**Mus musculus Alas2 5-aminolevulinate synthase, erythroid-specific, mitochondrial**

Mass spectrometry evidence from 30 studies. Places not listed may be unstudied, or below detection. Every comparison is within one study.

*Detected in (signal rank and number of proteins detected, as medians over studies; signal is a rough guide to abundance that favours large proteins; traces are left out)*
  reticulocytes	rank 520 of 2000 (1 study)
  bone marrow	rank 1100 of 6200 (3 studies, 900 to 2000)
  femur	rank 2500 of 6200 (1 study)
  spleen	rank 2800 of 7800 (8 studies, middle half 1800 to 4400)
  pelvis	rank 2600 of 6100 (1 study)
  forearm bone	rank 2800 of 6400 (1 study)
  liver	rank 3400 of 6700 (18 studies, middle half 3000 to 4700)

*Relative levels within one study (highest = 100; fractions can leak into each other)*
  liver 100, kidney 32, brain 28
  spleen 100, bone marrow 73, liver 34

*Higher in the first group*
  NPLC0393 vs no NPLC0393, both with CCl4, in liver of male C57BL/6 mice: 1.6x (n=3)

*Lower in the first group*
  adenine-induced chronic kidney disease vs control diet, both vehicle-treated, in tibial bone marrow of adult male C57BL/6JCrl mice: 1.7x (n=5)
  DEN-induced tumor vs saline-treated liver, in mitochondria isolated from liver of adult C3H/HeJ mice: 2.4x (n=8)
  DEN-induced tumor vs nontumor tissue of DEN-treated mice, in mitochondria isolated from liver of adult C3H/HeJ mice: 3.7x (n=9)
  CDAHFD vs regular chow, in liver of mice: 1.5x (n=6)
  CGI-58 ASO vs control ASO, both on CDAHFD, in liver of mice fed a choline-deficient, L-amino acid-defined, high-fat diet: 1.7x (n=6)
  CCl4 vs olive oil control, in liver of male C57BL/6 mice: 1.7x (n=3)
  IMT vs vehicle, both on a high-fat diet, in ultrapure mitochondria isolated from liver of adult male C57BL/6N mice on a high-fat diet: 2.4x (n=3)
  cold (5 °C) vs thermoneutral (30 °C), 3 weeks, in liver of male C57BL/6J mice: 1.6x (n=8)
  high-fat diet vs normal chow diet, in liver of mice: 1.6x (n=8)
  4 weeks vs 1 week of age, in spleen of C57BL/6J mice: 2x (n=10)

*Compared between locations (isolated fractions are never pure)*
  liver vs brain, in Mus musculus: 3.5x higher (n=2)